VCP, Transitional endoplasmic reticulum ATPase, Homo sapiens [P55072] (entries 1 to 250 of 1501)

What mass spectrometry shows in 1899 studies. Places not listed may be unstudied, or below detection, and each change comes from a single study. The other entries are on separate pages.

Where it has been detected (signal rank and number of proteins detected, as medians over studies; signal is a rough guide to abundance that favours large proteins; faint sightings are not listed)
RC-K8 cells; #14 of 7800 (1 study)
BT-474 cells; #13 of 5800 (4 studies, 6 to 46)
lentoid bodies; #17 of 8700 (1 study)
SaOS-2 cells; #16 of 7000 (1 study)
OCI-Ly1 cells; #21 of 7900 (1 study)
MDA-MB-468 cells; #21 of 5600 (5 studies, 18 to 64)
GAMG cells; #24 of 7000 (2 studies, 18 to 30)
internal thoracic artery endothelial cells; #16 of 3000 (1 study)
NT2-D1 cells; #21 of 4800 (1 study)
A673 cells; #24 of 5900 (2 studies, 9 to 40)
Ewing sarcoma xenograft tumors (Homo sapiens with Mus musculus); #26 of 5600 (1 study)
A549-hACE2 cells (Homo sapiens with Severe acute respiratory syndrome coronavirus 2); #29 of 6700 (1 study)
A549-hACE2 cells; #29 of 6700 (1 study)
COR-L24 cells; #33 of 8500 (1 study)
urothelial tumor cells; #22 of 3700 (1 study)
SK-MEL-28 cells; #32 of 7000 (2 studies, 13 to 52)
cancer cell lines; #32 of 6900 (2 studies, 24 to 41)
NCH82 cells; #20 of 2600 (1 study)
1321N1 cells; #41 of 11000 (1 study)
naive pluripotent stem cells; #26 of 4300 (1 study)
mammary xenograft tumor (Homo sapiens with Mus musculus); #36 of 8100 (1 study)
HFFF2 cells (Homo sapiens with Human betaherpesvirus 5); #34 of 6800 (1 study)
differentiated neural progenitor cells; #32 of 5900 (1 study)
Kasumi-1 cells; #29 of 4500 (3 studies, 27 to 63)
ERα-CALUX cells; #31 of 4700 (1 study)
fibroblasts (Homo sapiens with Human betaherpesvirus 5); #38 of 6900 (1 study)
urothelial cells (Homo sapiens with BK polyomavirus); #40 of 7500 (1 study)
NB4 cells; #32 of 4900 (2 studies, 30 to 35)
AC16 cells (Homo sapiens with Severe acute respiratory syndrome coronavirus 2); #31 of 4400 (1 study)
urothelial tumoroids; #29 of 3800 (1 study)
Patu-T cells; #25 of 2800 (1 study)
MRC-5 cells (Homo sapiens with Simian adenovirus Y25 with Severe acute respiratory syndrome coronavirus 2); #37 of 5900 (1 study)
iPS cells; #28 of 3400 (5 studies, 21 to 140)
liver sinusoidal endothelial cells; #40 of 6800 (1 study)
urothelial cells; #42 of 7500 (1 study)
LM2 cells; #42 of 7400 (1 study)
MOLT-4 cells; #37 of 5600 (2 studies)
LS1034 cells; #44 of 7900 (1 study)
hTERT RPE-1 cells; #42 of 7100 (3 studies, 41 to 140)
HCCLM3 cells; #38 of 5800 (1 study)
BT-549 cells; #38 of 5900 (4 studies, 21 to 220)
A549 cells (Homo sapiens with Human adenovirus C serotype 5); #38 of 5600 (1 study)
Huh7 cells (Homo sapiens with SARS coronavirus); #41 of 6500 (1 study)
KMS-34 cells; #35 of 4700 (1 study)
UPMD2 cells; #29 of 3200 (1 study)
bladder cancer cell lines; #36 of 4900 (1 study)
DAOY cells; #40 of 5900 (2 studies, 33 to 47)
Ewing sarcoma cells; #45 of 7300 (1 study)
SK-OV-3 cells; #31 of 3400 (6 studies, 10 to 200)
HUVEC-CS cells; #41 of 5900 (1 study)
organotypic epidermis; #44 of 6700 (1 study)
prostate tumor xenograft; #21 of 1500 (1 study)
OKF6/TERT1 cells; #35 of 4100 (1 study)
lymphoblastoid cells; #34 of 3600 (2 studies, 27 to 40)
H4 cells; #40 of 5100 (1 study)
brain microvascular endothelial cells; #39 of 4900 (5 studies, 31 to 140)
placenta barrier model; #47 of 7000 (1 study)
luminal progenitor cells; #43 of 5800 (1 study)
H9 embryonic stem cells; #38 of 4600 (1 study)
choroid plexus organoids; #45 of 6300 (1 study)
HBLAK cells; #28 of 2400 (1 study)
retinal pigment epithelium; #49 of 7100 (1 study)
DKFZ-BT66 cells; #44 of 5700 (1 study)
KYSE-270 cells; #53 of 8300 (1 study)
N/TERT keratinocytes; #40 of 4700 (1 study)
OSU-CLL cells; #17 of 840 (1 study)
Huh7 cells (Homo sapiens with Severe acute respiratory syndrome coronavirus 2); #45 of 5900 (2 studies, 31 to 59)
SCC13 cells; #39 of 4400 (1 study)
SKOV3-IP1 cells; #47 of 6300 (1 study)
H1792 cells; #32 of 2900 (1 study)
U251 cells; #44 of 5400 (3 studies, 38 to 110)
BJ-5ta cells; #48 of 6400 (1 study)
stem cell-derived cerebral organoids; #45 of 5600 (1 study)
pancreatic duct-like organoids; #44 of 5200 (2 studies, 42 to 45)
induced hepatocytes; #47 of 5900 (1 study)
iPSC-derived neural cells; #56 of 8300 (1 study)
breast cell lines; #30 of 2300 (1 study)
JJN-3 cells; #57 of 8400 (1 study)
intestinal epithelial cell monolayers; #46 of 5500 (1 study)
THP-1 macrophages (Homo sapiens with Vaccinia virus); #53 of 7200 (1 study)
SCC61 cells; #36 of 3300 (1 study)
JeKo-1 cells; #47 of 5500 (1 study)
stem cell-derived cardiomyocyte aggregates; #40 of 4000 (1 study)
HFF-1 cells (Homo sapiens with Human betaherpesvirus 5); #46 of 5100 (1 study)
A549 cells (Homo sapiens with Simian adenovirus Y25 with Severe acute respiratory syndrome coronavirus 2); #52 of 6400 (1 study)
MDA-MB-231-LM2 cells; #49 of 5600 (1 study)
acute myeloid leukemia cells; #43 of 4300 (1 study)
dermal lymphatic endothelial cells; #45 of 4600 (1 study)
HepAD38 cells; #44 of 4400 (1 study)
DKFZ-BT40 cells; #50 of 5600 (1 study)
craniopharyngioma; #40 of 3600 (1 study)
OCI cells; #36 of 2900 (1 study)
2102Ep cells; #38 of 3200 (1 study)
cortical organoids; #47 of 4800 (5 studies, 32 to 71)
92-1 cells; #37 of 2900 (1 study)
cholangiocytes; #59 of 7500 (1 study)
pancreatic neuroendocrine neoplasm; #57 of 7000 (1 study)
glioblastoma stem cells; #37 of 2900 (2 studies, 30 to 44)
U2OS cells; #48 of 4800 (20 studies, middle half 28 to 85)
cultured cancer cells; #63 of 8300 (1 study)
MD55A3 cells; #61 of 7700 (1 study)
mesangial cells; #58 of 6800 (1 study)
premotor cortex; #43 of 3700 (1 study)
A549 cells; #56 of 6200 (33 studies, middle half 50 to 120)
NCI-H929 cells; #66 of 8500 (1 study)
pericytes (Homo sapiens with Severe acute respiratory syndrome coronavirus 2); #58 of 6500 (1 study)
SK-N-SH cells (Homo sapiens with Severe acute respiratory syndrome coronavirus 2); #49 of 4600 (1 study)
WPMY-1 cells; #40 of 3100 (1 study)
testis; #45 of 3900 (2 studies, 23 to 67)
A-498 cells; #53 of 5300 (2 studies, 49 to 57)
renal proximal tubular epithelial cells; #63 of 7500 (1 study)
memory T cells; #54 of 5500 (1 study)
GSC456 glioblastoma stem cells; #61 of 7000 (1 study)
enteroids; #58 of 6300 (1 study)
osteosarcoma cells; #62 of 7100 (1 study)
iPSC-derived neuronal cells; #65 of 7600 (1 study)
UM-UC-3 cells; #48 of 4100 (2 studies, 30 to 66)
renal proximal tubular epithelial cells (Homo sapiens with BK polyomavirus); #65 of 7500 (1 study)
bronchial epithelial cells (Homo sapiens with Severe acute respiratory syndrome coronavirus 2); #55 of 5400 (1 study)
SU.86.86 cells; #67 of 7900 (1 study)
CD34+ hematopoietic stem/progenitor cells; #63 of 7000 (1 study)
DU145 cells; #60 of 6200 (2 studies, 45 to 74)
MDA-MB-435 cells; #34 of 2000 (1 study)
pericytes (Homo sapiens with Human immunodeficiency virus 1 with Severe acute respiratory syndrome coronavirus 2); #61 of 6500 (1 study)
HFFF2 cells; #62 of 6700 (1 study)
NUGC cells; #36 of 2200 (1 study)
Huh7 cells (Homo sapiens with MERS coronavirus); #63 of 6900 (1 study)
KG-1a cells; #59 of 6000 (1 study)
myospheres; #38 of 2500 (1 study)
A549 cells (Homo sapiens with Influenza B virus); #56 of 5300 (1 study)
SD-1 cells; #58 of 5700 (1 study)
WM239A cells; #65 of 7200 (1 study)
UPMM2 cells; #42 of 3000 (1 study)
Huh-7 Lunet cells; #40 of 2700 (1 study)
bronchial epithelial cells (Homo sapiens with Severe acute respiratory syndrome-related coronavirus); #57 of 5400 (1 study)
UPMM3 cells; #44 of 3200 (1 study)
MEL202 R625G-DEG cells; #69 of 7900 (1 study)
SW1990 cells; #65 of 7000 (1 study)
skeletal muscle myotubes; #46 of 3400 (2 studies, 36 to 55)
HFFF-TERT fibroblasts (Homo sapiens with Human betaherpesvirus 5); #66 of 7000 (2 studies, 38 to 93)
WM-266-4 cells; #39 of 2500 (1 study)
fibroblasts (Homo sapiens with human cytomegalovirus); #64 of 6600 (1 study)
MelJuSo cells; #56 of 5000 (2 studies, 52 to 60)
aortic endothelial cells; #62 of 6100 (2 studies, 44 to 80)
MRC-5 cells; #47 of 3500 (3 studies, 36 to 78)
A549 cells (Homo sapiens with Influenza A virus); #67 of 7100 (4 studies, 51 to 150)
T2 cells; #55 of 4700 (1 study)
TEX cells; #66 of 6800 (1 study)
epithelial cells; #43 of 2900 (1 study)
pericytes; #65 of 6500 (1 study)
kidney tubular epithelial cells; #78 of 9200 (1 study)
KBM-7 cells; #71 of 7500 (1 study)
dental pulp stem cells; #54 of 4400 (1 study)
1BR3-hTERT cells; #71 of 7400 (1 study)
medulloblastoma; #72 of 7700 (2 studies, 33 to 110)
induced pluripotent stem cells; #70 of 7000 (20 studies, middle half 47 to 97)
ECRF24 cells; #48 of 3300 (1 study)
HK-2 cells (Homo sapiens with Severe acute respiratory syndrome coronavirus 2); #55 of 4300 (1 study)
gastric cancer cell lines; #73 of 7500 (1 study)
NCI-H292 cells; #38 of 2000 (1 study)
cerebral organoids; #62 of 5400 (9 studies, middle half 53 to 87)
iPSC-derived myoblasts; #64 of 5700 (1 study)
CHME3 cells; #52 of 3800 (1 study)
A549 cells (Homo sapiens with Severe acute respiratory syndrome coronavirus 2); #54 of 4100 (4 studies, 29 to 130)
dermal microvascular endothelial cells; #70 of 6700 (2 studies, 40 to 99)
cardiac endothelial cells; #78 of 8400 (1 study)
Caco-2 cells (Homo sapiens with Severe acute respiratory syndrome coronavirus 2); #61 of 5100 (4 studies, 38 to 100)
trophectoderm stem cells; #47 of 3000 (1 study)
DLD-1 cells; #53 of 3800 (9 studies, middle half 45 to 130)
embryoid bodies; #73 of 7200 (1 study)
Tig120 fibroblasts; #51 of 3500 (1 study)
glioma stem cells; #73 of 7000 (3 studies, 45 to 100)
HUVEC; #68 of 6000 (7 studies, 37 to 96)
NALM-6 cells; #79 of 8100 (1 study)
A431/CCKBR cells; #52 of 3500 (1 study)
GP2d cells; #69 of 6200 (1 study)
skin fibroblasts; #55 of 3900 (10 studies, middle half 44 to 94)
lung endothelial cells; #81 of 8500 (1 study)
Hs 578T cells; #67 of 5800 (1 study)
HFFF-TERT fibroblasts (Homo sapiens with human cytomegalovirus); #67 of 5800 (1 study)
ovarian clear cell carcinoma cells; #69 of 6100 (1 study)
RKO cells; #64 of 5200 (9 studies, middle half 54 to 100)
activated CD4+ T cells; #52 of 3400 (1 study)
SUIT-2.028 cells; #37 of 1700 (1 study)
NCI-H1568 cells; #75 of 7200 (1 study)
bronchial epithelial cells; #54 of 3700 (3 studies, 54 to 56)
endothelial cells; #46 of 2700 (2 studies, 25 to 67)
hepatic progenitor cells; #52 of 3400 (1 study)
decidua; #39 of 1900 (1 study)
cancer-associated fibroblasts; #74 of 6700 (2 studies, 32 to 120)
cerebral thrombus; #21 of 530 (1 study)
OCI-AML2 cells; #66 of 5200 (2 studies, 62 to 70)
SQ20B cells; #52 of 3200 (1 study)
NCI-H1650 cells; #53 of 3300 (1 study)
AsPC-1 cells; #58 of 4000 (3 studies, 53 to 85)
Hep3B2.1-7 cells; #75 of 6600 (1 study)
SKM-1 cells; #72 of 6000 (1 study)
hepatic stellate cells; #75 of 6400 (1 study)
OCI-AML5 cells; #72 of 5900 (1 study)
HBEC3-KT cells; #64 of 4600 (1 study)
LNCaP cells; #66 of 5000 (8 studies, middle half 38 to 93)
mesenchymal stem cells; #66 of 4800 (4 studies, 48 to 160)
blood outgrowth endothelial cells; #87 of 8300 (1 study)
C-28/I2 cells; #59 of 3800 (1 study)
HEL92.1.7 cells; #73 of 5800 (1 study)
liver endothelial cells; #88 of 8400 (1 study)
pheochromocytoma cells; #58 of 3600 (1 study)
kidney endothelial cells; #89 of 8500 (1 study)
KG-1 cells; #75 of 6000 (1 study)
Mono-Mac-6 cells; #75 of 6000 (1 study)
Huh7 cells; #79 of 6500 (14 studies, middle half 41 to 140)
astrocytes (Homo sapiens with Severe acute respiratory syndrome coronavirus 2); #73 of 5600 (1 study)
pancreatic cancer cell lines; #58 of 3500 (1 study)
SGBS preadipocytes; #50 of 2600 (1 study)
NB1 cells; #90 of 8300 (2 studies, 43 to 140)
NCI-H838 cells; #55 of 3100 (1 study)
iris; #52 of 2800 (1 study)
astrocytes (Homo sapiens with Human immunodeficiency virus 1 with Severe acute respiratory syndrome coronavirus 2); #74 of 5600 (1 study)
H1299 cells; #85 of 7300 (3 studies, 49 to 110)
WI-38 cells; #50 of 2500 (1 study)
tumor; #79 of 6200 (1 study)
iPSC-derived retinal pigment epithelium; #87 of 7600 (1 study)
MDA-MB-231 cells; #64 of 4100 (40 studies, middle half 44 to 100)
BJ fibroblasts; #50 of 2500 (1 study)
HFE cells; #41 of 1700 (1 study)
air-liquid interface bronchial epithelial cultures (Homo sapiens with Rhinovirus C); #44 of 1900 (1 study)
AC16 cells; #81 of 6500 (2 studies, 55 to 110)
embryonic stem cells; #85 of 7100 (6 studies, 11 to 200)
RMG-1 cells; #51 of 2500 (1 study)
A375 cells; #76 of 5600 (16 studies, middle half 44 to 130)
LN-229 cells; #45 of 2000 (2 studies, 43 to 47)
CA1 region of hippocampus; #74 of 5300 (1 study)
HCA2 fibroblasts; #45 of 2000 (1 study)
neuroepithelial stem cells; #58 of 3200 (1 study)
A549-ACE2 cells (Homo sapiens with Severe acute respiratory syndrome coronavirus 2); #77 of 5700 (3 studies, 67 to 130)
spleen; #58 of 3200 (1 study)
iPSC-derived cortical neurons; #76 of 5500 (2 studies, 38 to 110)
N/TERT-1 keratinocytes; #85 of 6900 (1 study)
cartilage chondrocytes; #57 of 3100 (1 study)
brain endothelial cells; #95 of 8500 (1 study)
SW1710 cells; #52 of 2500 (1 study)
midbrain organoids; #68 of 4400 (2 studies, 61 to 76)
entorhinal cortex; #72 of 4800 (1 study)
mammary epithelial and breast cancer cell lines; #68 of 4300 (1 study)
perirhinal cortex; #73 of 4900 (1 study)
lung tumor; #72 of 4700 (5 studies, 36 to 260)
iPSC-derived podocytes; #61 of 3400 (1 study)
SNU-423 cells; #85 of 6600 (1 study)
SNU-C5 cells (Homo sapiens with Escherichia coli); #100 of 9100 (1 study)
coronary artery endothelial cells; #66 of 3900 (4 studies, 14 to 120)